Title: 4-diphosphocytidyl-2-C-methyl-D-erythritol kinase, chloroplastic (ISPE), Arabidopsis thaliana [O81014]

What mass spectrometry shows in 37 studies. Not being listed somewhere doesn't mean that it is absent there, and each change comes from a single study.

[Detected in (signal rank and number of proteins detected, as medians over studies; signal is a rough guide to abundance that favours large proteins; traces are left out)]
- leaf	rank 1200 of 2800 (9 studies, middle half 990 to 1200)
- seedling (Arabidopsis thaliana with Actinacidiphila cocklensis)	rank 1400 of 2400 (1 study)
- shoot	rank 1900 of 4400 (5 studies, 1200 to 4300)
- seedling	rank 2100 of 4900 (13 studies, middle half 2000 to 2300)
- seedling (Arabidopsis thaliana with Actinacidiphila bryophytorum)	rank 1500 of 2400 (1 study)
- whole plant	rank 2200 of 4600 (5 studies, 1900 to 3300)
- rosette	rank 2100 of 3800 (3 studies, 810 to 2300)
- leaf epidermis	rank 2100 of 3700 (1 study)
- leaf epidermis (Arabidopsis thaliana with Fusarium graminearum)	rank 2500 of 3600 (1 study)

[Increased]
- carbon starvation vs control with carbon, in atg8 nine-gene mutant — Arabidopsis thaliana plants — 3.1× (n=4)

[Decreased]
- nitrogen starvation vs control with nitrogen — Arabidopsis thaliana Col-0 plants — 1.9× (n=4)
- nitrogen starvation vs control with nitrogen, in atg5 knockout — Arabidopsis thaliana plants — 2.5× (n=4)
- nitrogen starvation vs control with nitrogen, in atg7 knockout — Arabidopsis thaliana plants — 2.6× (n=4)
- nitrogen starvation vs control with nitrogen, in atg8 nine-gene mutant — Arabidopsis thaliana plants — 2.3× (n=4)

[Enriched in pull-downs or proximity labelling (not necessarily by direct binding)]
- AtGRP7 RNA-bait pull-down vs empty beads — pull-downs with beads from nucleoplasmic protein extract of Arabidopsis thaliana — 2.7× (n=4)
- m7GTP cap pull-down vs blank agarose bead control, mock-inoculated — m7GTP cap pull-downs from whole eif4e1 knockout Arabidopsis thaliana plants vs blank agarose bead pull-downs from whole eif4e1 knockout Arabidopsis thaliana plants — quantified only in KO mock cap (n=2)